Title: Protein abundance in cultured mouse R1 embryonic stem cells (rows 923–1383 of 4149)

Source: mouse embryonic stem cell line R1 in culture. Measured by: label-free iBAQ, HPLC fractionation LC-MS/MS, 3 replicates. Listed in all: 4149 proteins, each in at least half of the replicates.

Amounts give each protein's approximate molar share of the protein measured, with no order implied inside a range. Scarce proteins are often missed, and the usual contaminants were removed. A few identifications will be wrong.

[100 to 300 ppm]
gene,accession,description
Aaas,P58742,Aladin
Abcd3,P55096,ATP-binding cassette sub-family D member 3
Abhd10,Q6PE15,"Palmitoyl-protein thioesterase ABHD10, mitochondrial"
Acad8,Q9D7B6,"Isobutyryl-CoA dehydrogenase, mitochondrial"
Acp1,Q9D358,Low molecular weight phosphotyrosine protein phosphatase
Afg3l1,Q920A7,Mitochondrial inner membrane m-AAA protease component AFG3L1
Agpat5,Q9D1E8,1-acyl-sn-glycerol-3-phosphate acyltransferase epsilon
Ahsa1,Q8BK64,Activator of 90 kDa heat shock protein ATPase homolog 1
Aimp1,P31230,Aminoacyl tRNA synthase complex-interacting multifunctional protein 1
Aimp2,Q8R010,Aminoacyl tRNA synthase complex-interacting multifunctional protein 2
Anp32a,O35381,Acidic leucine-rich nuclear phosphoprotein 32 family member A
Anp32e,P97822,Acidic leucine-rich nuclear phosphoprotein 32 family member E
Anxa2,P07356,Annexin A2
Ap2a1,P17426,AP-2 complex subunit alpha-1
Ap2a2,P17427,AP-2 complex subunit alpha-2
Ap2s1,P62743,AP-2 complex subunit sigma
Apoe,P08226,Apolipoprotein E
Arcn1,Q5XJY5,Coatomer subunit delta
Arf4,P61750,ADP-ribosylation factor 4
Arln,Q99M08,Sarcoplasmic/endoplasmic reticulum calcium ATPase regulator ARLN
Arpc2,Q9CVB6,Actin-related protein 2/3 complex subunit 2
Arpc3,Q9JM76,Actin-related protein 2/3 complex subunit 3
Atox1,O08997,Copper transport protein ATOX1
Atp1b3,P97370,Sodium/potassium-transporting ATPase subunit beta-3
Atp6v0c,P63082,V-type proton ATPase 16 kDa proteolipid subunit c
Atp6v1a,P50516,V-type proton ATPase catalytic subunit A
Atp6v1f,Q9D1K2,V-type proton ATPase subunit F
Atp6v1g1,Q9CR51,V-type proton ATPase subunit G 1
Bcs1l,Q9CZP5,Mitochondrial chaperone BCS1
Bnip3,O55003,BCL2/adenovirus E1B 19 kDa protein-interacting protein 3
Bud31,Q6PGH1,Protein BUD31 homolog
Capza1,P47753,F-actin-capping protein subunit alpha-1
Capza2,P47754,F-actin-capping protein subunit alpha-2
Cbr4,Q91VT4,3-oxoacyl-[acyl-carrier-protein] reductase
Cdh1,P09803,Cadherin-1
Cdv3,Q4VAA2,Protein CDV3
Cks1b,P61025,Cyclin-dependent kinases regulatory subunit 1
Cks2,P56390,Cyclin-dependent kinases regulatory subunit 2
Clint1,Q99KN9,Clathrin interactor 1
Clpb,Q60649,Mitochondrial disaggregase
Clybl,Q8R4N0,"Citramalyl-CoA lyase, mitochondrial"
Cmc1,Q9CPZ8,COX assembly mitochondrial protein homolog
Cnn3,Q9DAW9,Calponin-3
Copa,Q8CIE6,Coatomer subunit alpha
Copb1,Q9JIF7,Coatomer subunit beta
Copb2,O55029,Coatomer subunit beta'
Cope,O89079,Coatomer subunit epsilon
Coq3,Q8BMS4,"Ubiquinone biosynthesis O-methyltransferase, mitochondrial"
Coq5,Q9CXI0,"2-methoxy-6-polyprenyl-1,4-benzoquinol methylase, mitochondrial"
Coq7,P97478,"NADPH-dependent 3-demethoxyubiquinone 3-hydroxylase, mitochondrial"
Cotl1,Q9CQI6,Coactosin-like protein
Cox10,Q8CFY5,"Protoheme IX farnesyltransferase, mitochondrial"
Cox19,Q8K0C8,Cytochrome c oxidase assembly protein COX19
Cpox,P36552,"Oxygen-dependent coproporphyrinogen-III oxidase, mitochondrial"
Cpt1a,P97742,"Carnitine O-palmitoyltransferase 1, liver isoform"
Cpt2,P52825,"Carnitine O-palmitoyltransferase 2, mitochondrial"
Crip1,P63254,Cysteine-rich protein 1
Crip2,Q9DCT8,Cysteine-rich protein 2
Csde1,Q91W50,Cold shock domain-containing protein E1
Cstb,Q62426,Cystatin-B
Ctsl,P06797,Procathepsin L
Ddx1,Q91VR5,ATP-dependent RNA helicase DDX1
Ddx17,Q501J6,Probable ATP-dependent RNA helicase DDX17
Ddx6,P54823,Probable ATP-dependent RNA helicase DDX6
Degs1,O09005,Sphingolipid delta(4)-desaturase DES1
Dhcr24,Q8VCH6,Delta(24)-sterol reductase
Dhx15,O35286,ATP-dependent RNA helicase DHX15
Dhx30,Q99PU8,ATP-dependent RNA helicase DHX30
Dkc1,Q9ESX5,H/ACA ribonucleoprotein complex subunit DKC1
Dmac2,Q9D7K5,Distal membrane-arm assembly complex protein 2
Dnajc3,Q91YW3,DnaJ homolog subfamily C member 3
Dnpep,Q9Z2W0,Aspartyl aminopeptidase
Drg1,P32233,Developmentally-regulated GTP-binding protein 1
Dynll2,Q9D0M5,"Dynein light chain 2, cytoplasmic"
Dynlt1,P51807,Dynein light chain Tctex-type 1
Ech1,O35459,"Delta(3,5)-Delta(2,4)-dienoyl-CoA isomerase, mitochondrial"
Edc4,Q3UJB9,Enhancer of mRNA-decapping protein 4
Edf1,Q9JMG1,Endothelial differentiation-related factor 1
Eftud2,O08810,116 kDa U5 small nuclear ribonucleoprotein component
Eif3a,P23116,Eukaryotic translation initiation factor 3 subunit A
Eif3b,Q8JZQ9,Eukaryotic translation initiation factor 3 subunit B
Eif3c,Q8R1B4,Eukaryotic translation initiation factor 3 subunit C
Eif3d,O70194,Eukaryotic translation initiation factor 3 subunit D
Eif3g,Q9Z1D1,Eukaryotic translation initiation factor 3 subunit G
Eif3k,Q9DBZ5,Eukaryotic translation initiation factor 3 subunit K
Eif3l,Q8QZY1,Eukaryotic translation initiation factor 3 subunit L
Eif3m,Q99JX4,Eukaryotic translation initiation factor 3 subunit M
Eif4e,P63073,Eukaryotic translation initiation factor 4E
Eif5,P59325,Eukaryotic translation initiation factor 5
Eloc,P83940,Elongin-C
Emc1,Q8C7X2,ER membrane protein complex subunit 1
Emc7,Q9EP72,Endoplasmic reticulum membrane protein complex subunit 7
Epcam,Q99JW5,Epithelial cell adhesion molecule
Epha2,Q03145,Ephrin type-A receptor 2
Eprs1,Q8CGC7,Bifunctional glutamate/proline--tRNA ligase
Ermp1,Q3UVK0,Endoplasmic reticulum metallopeptidase 1
Esyt1,Q3U7R1,Extended synaptotagmin-1
Etfdh,Q921G7,"Electron transfer flavoprotein-ubiquinone oxidoreductase, mitochondrial"
Ethe1,Q9DCM0,"Persulfide dioxygenase ETHE1, mitochondrial"
Ewsr1,Q61545,RNA-binding protein EWS
Farsb,Q9WUA2,Phenylalanine--tRNA ligase beta subunit
Fastkd2,Q922E6,"FAST kinase domain-containing protein 2, mitochondrial"
Fdft1,P53798,Squalene synthase
Fdx1,P46656,"Adrenodoxin, mitochondrial"
Fis1,Q9CQ92,Mitochondrial fission 1 protein
Folr1,P35846,Folate receptor alpha
Fpgs,P48760,"Folylpolyglutamate synthase, mitochondrial"
Gars1,Q9CZD3,Glycine--tRNA ligase
Gart,Q64737,Trifunctional purine biosynthetic protein adenosine-3
Gdi2,Q61598,Rab GDP dissociation inhibitor beta
Get3,O54984,ATPase GET3
Ghitm,Q91VC9,Growth hormone-inducible transmembrane protein
Gk,Q64516,Glycerol kinase
Glipr2,Q9CYL5,Golgi-associated plant pathogenesis-related protein 1
Gls,D3Z7P3,"Glutaminase kidney isoform, mitochondrial"
Gng12,Q9DAS9,Guanine nucleotide-binding protein G(I)/G(S)/G(O) subunit gamma-12
Gosr2,O35166,Golgi SNAP receptor complex member 2
Gpt2,Q8BGT5,Alanine aminotransferase 2
Grpel2,O88396,"GrpE protein homolog 2, mitochondrial"
Gspt1,Q8R050,Eukaryotic peptide chain release factor GTP-binding subunit ERF3A
Gsr,P47791,"Glutathione reductase, mitochondrial"
Gsta4,P24472,Glutathione S-transferase A4
Gstp1,P19157,Glutathione S-transferase P 1
Hars2,Q99KK9,"Histidine--tRNA ligase, mitochondrial"
Hdac1,O09106,Histone deacetylase 1
Hdhd5,Q91WM2,Haloacid dehalogenase-like hydrolase domain-containing 5
Hexb,P20060,Beta-hexosaminidase subunit beta
Hk1,P17710,Hexokinase-1
Hnrnpdl,Q9Z130,Heterogeneous nuclear ribonucleoprotein D-like
Hpdl,Q8K248,4-hydroxyphenylpyruvate dioxygenase-like protein
Hscb,Q8K3A0,Iron-sulfur cluster co-chaperone protein HscB
Hspa4,Q61316,Heat shock 70 kDa protein 4
Ifitm2,Q99J93,Interferon-induced transmembrane protein 2
Igf2bp2,Q5SF07,Insulin-like growth factor 2 mRNA-binding protein 2
Igf2bp3,Q9CPN8,Insulin-like growth factor 2 mRNA-binding protein 3
Ilf2,Q9CXY6,Interleukin enhancer-binding factor 2
Ipo5,Q8BKC5,Importin-5
Isca2,Q9DCB8,"Iron-sulfur cluster assembly 2 homolog, mitochondrial"
Iscu,Q9D7P6,Iron-sulfur cluster assembly enzyme ISCU
Itga6,Q61739,Integrin alpha-6
Itpa,Q9D892,Inosine triphosphate pyrophosphatase
Jpt2,Q6PGH2,Jupiter microtubule associated homolog 2
Khsrp,Q3U0V1,Far upstream element-binding protein 2
Kif23,E9Q5G3,Kinesin-like protein KIF23
Lamtor2,Q9JHS3,Ragulator complex protein LAMTOR2
Lasp1,Q61792,LIM and SH3 domain protein 1
Lbr,Q3U9G9,Delta(14)-sterol reductase LBR
Lefty2,P57785,Left-right determination factor 2
Lin7c,O88952,Protein lin-7 homolog C
Lpcat1,Q3TFD2,Lysophosphatidylcholine acyltransferase 1
Lsg1,Q3UM18,Large subunit GTPase 1 homolog
Lsm12,Q9D0R8,Protein LSM12
Lsm3,P62311,U6 snRNA-associated Sm-like protein LSm3
Lyar,Q08288,Cell growth-regulating nucleolar protein
Mapk1,P63085,Mitogen-activated protein kinase 1
Mapre1,Q61166,Microtubule-associated protein RP/EB family member 1
Mars1,Q68FL6,"Methionine--tRNA ligase, cytoplasmic"
Mavs,Q8VCF0,Mitochondrial antiviral-signaling protein
Mcm3,P25206,DNA replication licensing factor MCM3
Mcu,Q3UMR5,"Calcium uniporter protein, mitochondrial"
Mfn1,Q811U4,Mitofusin-1
Mmgt1,Q8K273,ER membrane protein complex subunit 5
Mpc2,Q9D023,Mitochondrial pyruvate carrier 2
Mreg,Q6NVG5,Melanoregulin
Mrpl18,Q9CQL5,Large ribosomal subunit protein uL18m
Mrpl19,Q9D338,Large ribosomal subunit protein bL19m
Mrpl32,Q9DCI9,Large ribosomal subunit protein bL32m
Mrpl34,Q99N91,Large ribosomal subunit protein bL34m
Mrpl43,Q99N89,Large ribosomal subunit protein mL43
Mrps11,Q9DCA2,Small ribosomal subunit protein uS11m
Mrps14,Q9CR88,Small ribosomal subunit protein uS14m
Mrps18c,Q8R2L5,Small ribosomal subunit protein bS18m
Mrrf,Q9D6S7,"Ribosome-recycling factor, mitochondrial"
Msmo1,Q9CRA4,Methylsterol monooxygenase 1
Mtnd1,P03888,NADH-ubiquinone oxidoreductase chain 1
Mtnd4,P03911,NADH-ubiquinone oxidoreductase chain 4
Myadm,O35682,Myeloid-associated differentiation marker
Myh10,Q61879,Myosin-10
Napa,Q9DB05,Alpha-soluble NSF attachment protein
Naxe,Q8K4Z3,NAD(P)H-hydrate epimerase
Ndufa4l2,Q4FZG9,NADH dehydrogenase [ubiquinone] 1 alpha subcomplex subunit 4-like 2
Ndufaf2,Q59J78,NADH dehydrogenase [ubiquinone] 1 alpha subcomplex assembly factor 2
Ndufaf3,Q9JKL4,NADH dehydrogenase [ubiquinone] 1 alpha subcomplex assembly factor 3
Nedd4,P46935,E3 ubiquitin-protein ligase NEDD4
Nedd8,P29595,Ubiquitin-like protein NEDD8
Nfs1,Q9Z1J3,Cysteine desulfurase
Nhp2,Q9CRB2,H/ACA ribonucleoprotein complex subunit 2
Nid2,O88322,Nidogen-2
Nip7,Q9CXK8,60S ribosome subunit biogenesis protein NIP7 homolog
Nmt1,O70310,Glycylpeptide N-tetradecanoyltransferase 1
Nnt,Q61941,"NAD(P) transhydrogenase, mitochondrial"
Nop10,Q9CQS2,H/ACA ribonucleoprotein complex subunit 3
Nop16,Q9CPT5,Nucleolar protein 16
Nop2,Q922K7,28S rRNA (cytosine-C(5))-methyltransferase
Nsdhl,Q9R1J0,"Sterol-4-alpha-carboxylate 3-dehydrogenase, decarboxylating"
Nsf,P46460,Vesicle-fusing ATPase
Nudt21,Q9CQF3,Cleavage and polyadenylation specificity factor subunit 5
Nufip2,Q5F2E7,FMR1-interacting protein NUFIP2
Nup93,Q8BJ71,Nuclear pore complex protein Nup93
Nutf2,P61971,Nuclear transport factor 2
P3h1,Q3V1T4,Prolyl 3-hydroxylase 1
Pabpn1,Q8CCS6,Polyadenylate-binding protein 2
Parl,Q5XJY4,"Presenilin-associated rhomboid-like protein, mitochondrial"
Pecr,Q99MZ7,Peroxisomal trans-2-enoyl-CoA reductase
Pgrmc2,Q80UU9,Membrane-associated progesterone receptor component 2
Pin4,Q9CWW6,Peptidyl-prolyl cis-trans isomerase NIMA-interacting 4
Pip4p1,Q3TWL2,"Type 1 phosphatidylinositol 4,5-bisphosphate 4-phosphatase"
Plod3,Q9R0E1,Multifunctional procollagen lysine hydroxylase and glycosyltransferase LH3
Polr2e,Q80UW8,"DNA-directed RNA polymerases I, II, and III subunit RPABC1"
Ppp1cb,P62141,Serine/threonine-protein phosphatase PP1-beta catalytic subunit
Ppp2ca,P63330,Serine/threonine-protein phosphatase 2A catalytic subunit alpha isoform
Ppp2r1a,Q76MZ3,Serine/threonine-protein phosphatase 2A 65 kDa regulatory subunit A alpha isoform
Praf2,Q9JIG8,PRA1 family protein 2
Prdx6,O08709,Peroxiredoxin-6
Prmt1,Q9JIF0,Protein arginine N-methyltransferase 1
Prxl2a,Q9CYH2,Peroxiredoxin-like 2A
Psip1,Q99JF8,PC4 and SFRS1-interacting protein
Psma5,Q9Z2U1,Proteasome subunit alpha type-5
Psmb6,Q60692,Proteasome subunit beta type-6
Psmc2,P46471,26S proteasome regulatory subunit 7
Psmc5,P62196,26S proteasome regulatory subunit 8
Pspc1,Q8R326,Paraspeckle component 1
Pym1,Q8CHP5,Partner of Y14 and mago
Rab1b,Q9D1G1,Ras-related protein Rab-1B
Rab5a,Q9CQD1,Ras-related protein Rab-5A
Rab8a,P55258,Ras-related protein Rab-8A
Rab9a,Q9R0M6,Ras-related protein Rab-9A
Racgap1,Q9WVM1,Rac GTPase-activating protein 1
Rala,P63321,Ras-related protein Ral-A
Raly,Q64012,RNA-binding protein Raly
Rap1a,P62835,Ras-related protein Rap-1A
Rars1,Q9D0I9,"Arginine--tRNA ligase, cytoplasmic"
Rars2,Q3U186,"Probable arginine--tRNA ligase, mitochondrial"
Rbpms,Q9WVB0,RNA-binding protein with multiple splicing
Rbpms2,Q8VC52,RNA-binding protein with multiple splicing 2
Rcc1,Q8VE37,Regulator of chromosome condensation
Rcn2,Q8BP92,Reticulocalbin-2
Rhot2,Q8JZN7,Mitochondrial Rho GTPase 2
Rnaseh2c,Q9CQ18,Ribonuclease H2 subunit C
Rrbp1,Q99PL5,Ribosome-binding protein 1
Ruvbl1,P60122,RuvB-like 1
Ruvbl2,Q9WTM5,RuvB-like 2
S100a10,P08207,Protein S100-A10
Sarnp,Q9D1J3,SAP domain-containing ribonucleoprotein
Scamp2,Q9ERN0,Secretory carrier-associated membrane protein 2
Scamp3,O35609,Secretory carrier-associated membrane protein 3
Scpep1,Q920A5,Retinoid-inducible serine carboxypeptidase
Sdf2,Q9DCT5,Stromal cell-derived factor 2
Sec13,Q9D1M0,Protein SEC13 homolog
Sec62,Q8BU14,Translocation protein SEC62
Sf1,Q64213,Splicing factor 1
Sf3b5,Q923D4,Splicing factor 3B subunit 5
Sfn,O70456,14-3-3 protein sigma
Sgpl1,Q8R0X7,Sphingosine-1-phosphate lyase 1
Sigmar1,O55242,Sigma non-opioid intracellular receptor 1
Slc16a3,P57787,Monocarboxylate transporter 4
Slc29a1,Q9JIM1,Equilibrative nucleoside transporter 1
Slc7a1,Q09143,High affinity cationic amino acid transporter 1
Slc7a5,Q9Z127,Large neutral amino acids transporter small subunit 1
Snrnp70,Q62376,U1 small nuclear ribonucleoprotein 70 kDa
Snrpb,P27048,Small nuclear ribonucleoprotein-associated protein B
Snrpc,Q62241,U1 small nuclear ribonucleoprotein C
Spry4,Q9WTP2,Protein sprouty homolog 4
Srp54,P14576,Signal recognition particle subunit SRP54
Srp68,Q8BMA6,Signal recognition particle subunit SRP68
Srp9,P49962,Signal recognition particle 9 kDa protein
Srsf10,Q9R0U0,Serine/arginine-rich splicing factor 10
Srsf5,O35326,Serine/arginine-rich splicing factor 5
Srsf6,Q3TWW8,Serine/arginine-rich splicing factor 6
Ssb,P32067,Lupus La protein homolog
Strap,Q9Z1Z2,Serine-threonine kinase receptor-associated protein
Stx12,Q9ER00,Syntaxin-12
Sugt1,Q9CX34,Protein SGT1 homolog
Synj2bp,Q9D6K5,Synaptojanin-2-binding protein
Tars2,Q3UQ84,"Threonine--tRNA ligase, mitochondrial"
Tfb1m,Q8JZM0,"Dimethyladenosine transferase 1, mitochondrial"
Tm9sf3,Q9ET30,Transmembrane 9 superfamily member 3
Tm9sf4,Q8BH24,Transmembrane 9 superfamily member 4
Tmem43,Q9DBS1,Transmembrane protein 43
Tmx3,Q8BXZ1,Protein disulfide-isomerase TMX3
Tomm34,Q9CYG7,Mitochondrial import receptor subunit TOM34
Tpm3,P21107,Tropomyosin alpha-3 chain
Trim25,Q61510,E3 ubiquitin/ISG15 ligase TRIM25
Trnt1,Q8K1J6,"CCA tRNA nucleotidyltransferase 1, mitochondrial"
Tuba1b,P05213,Tubulin alpha-1B chain
Tubb6,Q922F4,Tubulin beta-6 chain
Txnl4a,P83877,Thioredoxin-like protein 4A
U2af1,Q9D883,Splicing factor U2AF 35 kDa subunit
Uba1,Q02053,Ubiquitin-like modifier-activating enzyme 1
Ubap2,Q91VX2,Ubiquitin-associated protein 2
Ubap2l,Q80X50,Ubiquitin-associated protein 2-like
Ube2i,P63280,SUMO-conjugating enzyme UBC9
Ube2v1,Q9CZY3,Ubiquitin-conjugating enzyme E2 variant 1
Vps29,Q9QZ88,Vacuolar protein sorting-associated protein 29
Vps35,Q9EQH3,Vacuolar protein sorting-associated protein 35
Vti1b,O88384,Vesicle transport through interaction with t-SNAREs homolog 1B
Wdr5,P61965,WD repeat-containing protein 5
Xpo1,Q6P5F9,Exportin-1
Yes1,Q04736,Tyrosine-protein kinase Yes
Yif1b,Q9CX30,Protein YIF1B
Zmpste24,Q80W54,CAAX prenyl protease 1 homolog

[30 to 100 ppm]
gene_name,accession,protein
Aars2,Q14CH7,"Alanine--tRNA ligase, mitochondrial"
Acsl1,P41216,Long-chain-fatty-acid--CoA ligase 1
Adsl,P54822,Adenylosuccinate lyase
Agfg1,Q8K2K6,Arf-GAP domain and FG repeat-containing protein 1
Ahcy,P50247,Adenosylhomocysteinase
Aldh1b1,Q9CZS1,"Aldehyde dehydrogenase X, mitochondrial"
Aldh3a2,P47740,Aldehyde dehydrogenase family 3 member A2
Aldh9a1,Q9JLJ2,4-trimethylaminobutyraldehyde dehydrogenase
Aprt,P08030,Adenine phosphoribosyltransferase
Arf5,P84084,ADP-ribosylation factor 5
Arl1,P61211,ADP-ribosylation factor-like protein 1
Arl8b,Q9CQW2,ADP-ribosylation factor-like protein 8B
Arpc5,Q9CPW4,Actin-related protein 2/3 complex subunit 5
Arpc5l,Q9D898,Actin-related protein 2/3 complex subunit 5-like protein
Atp13a1,Q9EPE9,Endoplasmic reticulum transmembrane helix translocase
Atp6ap2,Q9CYN9,Renin receptor
Atxn10,P28658,Ataxin-10
Brix1,Q9DCA5,Ribosome biogenesis protein BRX1 homolog
Btf3l4,Q9CQH7,Transcription factor BTF3 homolog 4
Bzw1,Q9CQC6,eIF5-mimic protein 2
Cand1,Q6ZQ38,Cullin-associated NEDD8-dissociated protein 1
Capzb,P47757,F-actin-capping protein subunit beta
Cars2,Q8BYM8,"Probable cysteine--tRNA ligase, mitochondrial"
Cbx1,P83917,Chromobox protein homolog 1
Cdc37,Q61081,Hsp90 co-chaperone Cdc37
Chchd5,Q9CQP3,Coiled-coil-helix-coiled-coil-helix domain-containing protein 5
Chchd6,Q91VN4,MICOS complex subunit Mic25
Chp1,P61022,Calcineurin B homologous protein 1
Comtd1,Q8BIG7,Catechol O-methyltransferase domain-containing protein 1
Coq6,Q8R1S0,"Ubiquinone biosynthesis monooxygenase COQ6, mitochondrial"
Cox15,Q8BJ03,Heme A synthase COX15
Cox6b2,Q80ZN9,Cytochrome c oxidase subunit 6B2
Csrp1,P97315,Cysteine and glycine-rich protein 1
Ctbp2,P56546,C-terminal-binding protein 2
Ctsz,Q9WUU7,Cathepsin Z
Cttn,Q60598,Src substrate cortactin
Ddx39b,Q9Z1N5,Spliceosome RNA helicase Ddx39b
Dnajc15,Q78YY6,DnaJ homolog subfamily C member 15
Dnajc7,Q9QYI3,DnaJ homolog subfamily C member 7
Dnm2,P39054,Dynamin-2
Dync1h1,Q9JHU4,Cytoplasmic dynein 1 heavy chain 1
Dync1i2,O88487,Cytoplasmic dynein 1 intermediate chain 2
Ebna1bp2,Q9D903,Probable rRNA-processing protein EBP2
Eci2,Q9WUR2,Enoyl-CoA delta isomerase 2
Eif3e,P60229,Eukaryotic translation initiation factor 3 subunit E
Eif4b,Q8BGD9,Eukaryotic translation initiation factor 4B
Eif5b,Q05D44,Eukaryotic translation initiation factor 5B
Elac2,Q80Y81,Zinc phosphodiesterase ELAC protein 2
Elob,P62869,Elongin-B
Ergic3,Q9CQE7,Endoplasmic reticulum-Golgi intermediate compartment protein 3
Exog,Q8C163,"Nuclease EXOG, mitochondrial"
Fabp3,P11404,"Fatty acid-binding protein, heart"
Fads1,Q920L1,Acyl-CoA (8-3)-desaturase
Fasn,P19096,Fatty acid synthase
Fech,P22315,"Ferrochelatase, mitochondrial"
Fmc1,Q9CR13,Protein FMC1 homolog
Fxn,O35943,"Frataxin, mitochondrial"
Gar1,Q9CY66,H/ACA ribonucleoprotein complex subunit 1
Glrx3,Q9CQM9,Glutaredoxin-3
Gna13,P27601,Guanine nucleotide-binding protein subunit alpha-13
Golm1,Q91XA2,Golgi membrane protein 1
Grb2,Q60631,Growth factor receptor-bound protein 2
Hax1,O35387,HCLS1-associated protein X-1
Hint1,P70349,Adenosine 5'-monophosphoramidase HINT1
Hmgb3,O54879,High mobility group protein B3
Hsbp1,Q9CQZ1,Heat shock factor-binding protein 1
Hspa14,Q99M31,Heat shock 70 kDa protein 14
Hypk,Q9CR41,Huntingtin-interacting protein K
Igf2r,Q07113,Cation-independent mannose-6-phosphate receptor
Iqgap1,Q9JKF1,Ras GTPase-activating-like protein IQGAP1
L2hgdh,Q91YP0,"L-2-hydroxyglutarate dehydrogenase, mitochondrial"
Lactb2,Q99KR3,Endoribonuclease LACTB2
Lars1,Q8BMJ2,"Leucine--tRNA ligase, cytoplasmic"
Lire1,P11260,LINE-1 retrotransposable element ORF1 protein
Lsm8,Q6ZWM4,U6 snRNA-associated Sm-like protein LSm8
Lss,Q8BLN5,Lanosterol synthase
Macroh2a1,Q9QZQ8,Core histone macro-H2A.1
Map2,P20357,Microtubule-associated protein 2
Map4,P27546,Microtubule-associated protein 4
Mccc1,Q99MR8,"Methylcrotonoyl-CoA carboxylase subunit alpha, mitochondrial"
Mcl1,P97287,Induced myeloid leukemia cell differentiation protein Mcl-1 homolog
Mcm5,P49718,DNA replication licensing factor MCM5
Mcm7,Q61881,DNA replication licensing factor MCM7
Mpv17,P19258,Mitochondrial inner membrane protein Mpv17
Mrpl51,Q9CPY1,Large ribosomal subunit protein mL51
Mrps18a,Q99N85,Large ribosomal subunit protein mL66
Mtfr1,Q99MB2,Mitochondrial fission regulator 1
Myef2,Q8C854,Myelin expression factor 2
Nans,Q99J77,N-acetylneuraminate-9-phosphate synthase
Nasp,Q99MD9,Nuclear autoantigenic sperm protein
Ndc1,Q8VCB1,Nucleoporin NDC1
Ndufaf4,Q9D1H6,NADH dehydrogenase [ubiquinone] 1 alpha subcomplex assembly factor 4
Nectin2,P32507,Nectin-2
Nherf1,P70441,Na(+)/H(+) exchange regulatory cofactor NHE-RF1
Nifk,Q91VE6,MKI67 FHA domain-interacting nucleolar phosphoprotein
Noct,O35710,Nocturnin
Nptn,P97300,Neuroplastin
Nsun4,Q9CZ57,5-cytosine rRNA methyltransferase NSUN4
Nup155,Q99P88,Nuclear pore complex protein Nup155
Nup62,Q63850,Nuclear pore glycoprotein p62
Pccb,Q99MN9,"Propionyl-CoA carboxylase beta chain, mitochondrial"
Pdlim1,O70400,PDZ and LIM domain protein 1
Pfkl,P12382,"ATP-dependent 6-phosphofructokinase, liver type"
Picalm,Q7M6Y3,Phosphatidylinositol-binding clathrin assembly protein
Plod1,Q9R0E2,"Procollagen-lysine,2-oxoglutarate 5-dioxygenase 1"
Ppp1cc,P63087,Serine/threonine-protein phosphatase PP1-gamma catalytic subunit
Preb,Q9WUQ2,Guanine nucleotide-exchange factor SEC12
Psma1,Q9R1P4,Proteasome subunit alpha type-1
Psma2,P49722,Proteasome subunit alpha type-2
Psma4,Q9R1P0,Proteasome subunit alpha type-4
Psma7,Q9Z2U0,Proteasome subunit alpha type-7
Psmb5,O55234,Proteasome subunit beta type-5
Psmb7,P70195,Proteasome subunit beta type-7
Psmc1,P62192,26S proteasome regulatory subunit 4
Psmc3,O88685,26S proteasome regulatory subunit 6A
Psmc4,P54775,26S proteasome regulatory subunit 6B
Psmc6,P62334,26S proteasome regulatory subunit 10B
Psmd11,Q8BG32,26S proteasome non-ATPase regulatory subunit 11
Psmd7,P26516,26S proteasome non-ATPase regulatory subunit 7
Ptpmt1,Q66GT5,Phosphatidylglycerophosphatase and protein-tyrosine phosphatase 1
Qars1,Q8BML9,Glutamine--tRNA ligase
Qdpr,Q8BVI4,Dihydropteridine reductase
Rae1,Q8C570,mRNA export factor
Rbfa,Q6P3B9,"Putative ribosome-binding factor A, mitochondrial"
Rdh11,Q9QYF1,Retinol dehydrogenase 11
Rdx,P26043,Radixin
Rmdn3,Q3UJU9,Regulator of microtubule dynamics protein 3
Rras2,P62071,Ras-related protein R-Ras2
Sacm1l,Q9EP69,Phosphatidylinositol-3-phosphatase SAC1
Sccpdh,Q8R127,Saccharopine dehydrogenase-like oxidoreductase
Scd2,P13011,Stearoyl-CoA desaturase 2
Scfd1,Q8BRF7,Sec1 family domain-containing protein 1
Sdhaf4,Q8BTE0,"Succinate dehydrogenase assembly factor 4, mitochondrial"
Sdhc,Q9CZB0,"Succinate dehydrogenase cytochrome b560 subunit, mitochondrial"
Sh3gl1,Q62419,Endophilin-A2
Smarca5,Q91ZW3,SWI/SNF-related matrix-associated actin-dependent regulator of chromatin subfamily A member 5
Smc2,Q8CG48,Structural maintenance of chromosomes protein 2
Smu1,Q3UKJ7,WD40 repeat-containing protein SMU1
Snrpa1,P57784,U2 small nuclear ribonucleoprotein A'
Spcs3,Q6ZWQ7,Signal peptidase complex subunit 3
Spg7,Q3ULF4,Mitochondrial inner membrane m-AAA protease component paraplegin
Srp19,Q9D7A6,Signal recognition particle 19 kDa protein
Srpra,Q9DBG7,Signal recognition particle receptor subunit alpha
St13,Q99L47,Hsc70-interacting protein
Stip1,Q60864,Stress-induced-phosphoprotein 1
Stt3b,Q3TDQ1,Dolichyl-diphosphooligosaccharide--protein glycosyltransferase subunit STT3B
Sumo1,P63166,Small ubiquitin-related modifier 1
Surf4,Q64310,Surfeit locus protein 4
Timmdc1,Q8BUY5,"Complex I assembly factor TIMMDC1, mitochondrial"
Tmem263,Q9DAM7,Transmembrane protein 263
Tmem70,Q921N7,"Transmembrane protein 70, mitochondrial"
Uso1,Q9Z1Z0,General vesicular transport factor p115
Vasp,P70460,Vasodilator-stimulated phosphoprotein
Vma22,Q8VE99,Vacuolar ATPase assembly protein VMA22
Wbp11,Q923D5,WW domain-binding protein 11
Wdr77,Q99J09,Methylosome protein WDR77
Ythdf2,Q91YT7,YTH domain-containing family protein 2
Ywhab,Q9CQV8,14-3-3 protein beta/alpha
Zc3h15,Q3TIV5,Zinc finger CCCH domain-containing protein 15
Znf207,Q9JMD0,BUB3-interacting and GLEBS motif-containing protein ZNF207